Q59GW5 – E3 ubiquitin/ISG15 ligase TRIM25, Homo sapiens

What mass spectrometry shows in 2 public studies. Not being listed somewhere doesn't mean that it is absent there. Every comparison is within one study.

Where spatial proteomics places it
- stress granule — HEK293 cells

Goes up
- 25 µM mitragynine (24 h) vs DMSO vehicle, in human HT-29 colorectal adenocarcinoma cells: 1.7-fold (n=5)
- 50 µM mitragynine (24 h) vs DMSO vehicle, in human HT-29 colorectal adenocarcinoma cells: 1.6-fold (n=5)